## Inositol

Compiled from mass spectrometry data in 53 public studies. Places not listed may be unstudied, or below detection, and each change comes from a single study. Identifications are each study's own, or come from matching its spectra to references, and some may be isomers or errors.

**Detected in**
blood plasma (Homo sapiens) — 7 studies
prostate cancer cell lines (Homo sapiens) — 2 studies
stomach cancer cell lines (Homo sapiens) — 2 studies
thyroid cancer cells (Homo sapiens) — 2 studies
urinary tract cancer cells (Homo sapiens) — 2 studies
blood serum (Homo sapiens) — 2 studies
feces (Homo sapiens) — 2 studies
heart (Mus musculus) — 2 studies
feces (microbial community with Homo sapiens) — 2 studies
merozoites (Babesia divergens) — 1 study
mother bulb (Corydalis yanhusuo) — 1 study
son bulb (Corydalis yanhusuo) — 1 study
whole body (Drosophila melanogaster) — 1 study
whole body (Drosophila pseudoobscura) — 1 study
whole body (Drosophila sechellia) — 1 study
whole body (Drosophila simulans) — 1 study
cultured cells (Escherichia coli) — 1 study
autonomic ganglia cancer cell lines (Homo sapiens) — 1 study
biliary tract cancer cell lines (Homo sapiens) — 1 study
bone cancer cell lines (Homo sapiens) — 1 study
breast cancer cell lines (Homo sapiens) — 1 study
central nervous system cancer cell lines (Homo sapiens) — 1 study
endometrium cancer cell lines (Homo sapiens) — 1 study
haematopoietic and lymphoid cancer cell lines (Homo sapiens) — 1 study
kidney cancer cell lines (Homo sapiens) — 1 study
large intestine cancer cell lines (Homo sapiens) — 1 study
liver cancer cell lines (Homo sapiens) — 1 study
lung cancer cell lines (Homo sapiens) — 1 study
esophagus cancer cell lines (Homo sapiens) — 1 study
ovary cancer cell lines (Homo sapiens) — 1 study
pancreas cancer cell lines (Homo sapiens) — 1 study
pleura cancer cell lines (Homo sapiens) — 1 study
salivary gland cancer cell lines (Homo sapiens) — 1 study
skin cancer cell lines (Homo sapiens) — 1 study
soft tissue cancer cell lines (Homo sapiens) — 1 study
upper aerodigestive tract cancer cell lines (Homo sapiens) — 1 study
neuroblastoma cell lines (Homo sapiens) — 1 study
osteosarcoma cell lines (Homo sapiens) — 1 study
ovarian cancer cell lines (Homo sapiens) — 1 study
pancreatic cancer cell lines (Homo sapiens) — 1 study
soft tissue sarcoma cells (Homo sapiens) — 1 study
upper aerodigestive cancer cells (Homo sapiens) — 1 study
jejunum lumen (Homo sapiens) — 1 study
saliva (Homo sapiens) — 1 study
HK-2 cells (Homo sapiens) — 1 study
786-O cells (Homo sapiens) — 1 study
786-M1A cells (Homo sapiens) — 1 study
786-M2A cells (Homo sapiens) — 1 study
thyroid (Homo sapiens) — 1 study
ICC21 cells (Homo sapiens) — 1 study
xenograft tumor (Homo sapiens with Mus musculus) — 1 study
lymphoblastoid cells (Homo sapiens) — 1 study
blood (Homo sapiens) — 1 study
vitreous humor (Homo sapiens) — 1 study
SEM cells (Homo sapiens) — 1 study
clear cell renal cell carcinoma (Homo sapiens) — 1 study
kidney (Homo sapiens) — 1 study
urine (Homo sapiens) — 1 study
143B cells (Homo sapiens) — 1 study
143B cells (Homo sapiens with Saccharomyces cerevisiae) — 1 study
seed (Lens culinaris) — 1 study
pupa (Megachile rotundata) — 1 study
hippocampus (Mus musculus) — 1 study
hypothalamus (Mus musculus) — 1 study
medulla (Mus musculus) — 1 study
midbrain (Mus musculus) — 1 study
olfactory bulb (Mus musculus) — 1 study
pons (Mus musculus) — 1 study
thalamus (Mus musculus) — 1 study
basal ganglia (Mus musculus) — 1 study
intestinal epithelial cells (Mus musculus) — 1 study
Fh1fl/fl cells (Mus musculus) — 1 study
Fh1-/- cells (Mus musculus) — 1 study
kidney epithelial cells (Mus musculus) — 1 study
liver (Mus musculus) — 1 study
blood serum (Mus musculus) — 1 study
Pfa1 cells (Mus musculus) — 1 study
colon (Mus musculus) — 1 study
blood plasma (Mus musculus) — 1 study
portal vein plasma (Mus musculus) — 1 study
cecal contents (Mus musculus) — 1 study
small cell lung cancer cells (Mus musculus) — 1 study
CD8+ T cells (Mus musculus) — 1 study
leaf (Panicum maximum) — 1 study
cultured cells (Plasmodium falciparum) — 1 study
cultured cells (Staphylococcus aureus) — 1 study
cultured cells (Streptococcus gordonii) — 1 study
cultured cells (Streptococcus mutans) — 1 study
cultured cells (Streptococcus oralis) — 1 study
cultured cells (Toxoplasma gondii) — 1 study
tadpole (Xenopus tropicalis) — 1 study
tail (Xenopus tropicalis) — 1 study
whole tadpole (Xenopus tropicalis) — 1 study
cecal microbiota (microbial community) — 1 study

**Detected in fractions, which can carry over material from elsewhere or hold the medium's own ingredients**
culture medium (Homo sapiens) — 1 study

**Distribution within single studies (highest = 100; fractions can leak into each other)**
Homo sapiens: 786-M2A cells 100, 786-M1A cells 86, 786-O cells 78, HK-2 cells 35

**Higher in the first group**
human 786-M1A clear cell renal carcinoma metastatic cells cultured in Plasmax with 2.5% FBS vs human HK2 renal proximal tubule epithelial cells cultured in Plasmax with 2.5% FBS | 786-M1A ccRCC cells vs HK2 renal epithelial cells | 3.5-fold (n=12)
human 786-M2A clear cell renal carcinoma metastatic cells cultured in Plasmax with 2.5% FBS vs human HK2 renal proximal tubule epithelial cells cultured in Plasmax with 2.5% FBS | 786-M2A ccRCC cells vs HK2 renal epithelial cells | 3.4-fold (n=12)
human 786-O clear cell renal carcinoma cells cultured in Plasmax with 2.5% FBS vs human HK2 renal proximal tubule epithelial cells cultured in Plasmax with 2.5% FBS | 786-O ccRCC cells vs HK2 renal epithelial cells | 2.9-fold (n=12)
blood plasma of adult intensive care unit patients | septic shock with gram-negative bloodstream infection vs ICU controls | 1.8-fold (n=21)
serum of adult mice | TgLC vs TgL mice after tamoxifen, both fed | 3-fold (n=4)
serum of adult mice | TgLC vs TgL mice after tamoxifen, both fasted | 2.5-fold (n=4)
Fh1 floxed mouse kidney epithelial cells expressing Cas9 | Fh1 knockout vs Fh1 floxed, both with Cas9 only | 2-fold (n=3)
Fh1 floxed mouse kidney epithelial cells expressing Cas9 | Hira guide RNA sg1Hira vs Cas9 only, in Fh1 knockout cells | 1.5-fold (n=3)
culture medium of Pfa1 mouse embryonic fibroblast cells | tamoxifen plus ferrostatin-1 vs tamoxifen alone (72 h) | 1.5-fold (n=5)
whole pupae of the alfalfa leafcutting bee Megachile rotundata | red-eye pupae vs prepupae | 3.3-fold (n=20)
whole adult Drosophila melanogaster flies | males vs females, both 5 days old | 2.7-fold (n=3)
whole adult Drosophila pseudoobscura flies | males vs females, both 5 days old | 7.3-fold (n=3)
whole adult Drosophila sechellia flies | males vs females, both 5 days old | 4.7-fold (n=3)

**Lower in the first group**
colon tissue of adult wild-type C57BL/6 mice | Citrobacter rodentium infection vs untreated, in wild-type mice | 1.9-fold (n=5)
feces of children | 30 months vs 14 months of age | 1.6-fold (n=146)
intestinal epithelial cells from the proximal small intestine of adult Dars2 fl/fl mice | Dars2 knockout vs control, both Dars2 fl/fl mice given tamoxifen | 1.7-fold (n=8)
mother bulbs of field-grown Corydalis yanhusuo | maturity period vs expansion period | 8.3-fold (n=3)
whole stage 41-43 Xenopus tropicalis tadpoles | 2-deoxyglucose injection vs tracer-only injection | 2.6-fold (n=4)

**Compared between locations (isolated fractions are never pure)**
Homo sapiens | liver vs pancreas cancer cell lines | 1.6-fold lower (n=25)
Corydalis yanhusuo | son bulb vs mother bulb, expansion period | 3.3-fold lower (n=3)